# Prolactin-inducible protein homolog (Pip) in Mus musculus

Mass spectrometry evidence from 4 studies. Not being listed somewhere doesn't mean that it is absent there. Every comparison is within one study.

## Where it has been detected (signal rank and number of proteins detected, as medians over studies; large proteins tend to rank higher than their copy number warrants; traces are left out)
tear fluid [#3 of 1100 (1 study)]
saliva [#15 of 2700 (1 study)]
oral lavage [#6 of 200 (1 study)]
forepaw [#590 of 1800 (1 study)]

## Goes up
female vs male, in aged mice — tear fluid of C57BL/6 mice — 2.1-fold (n=9)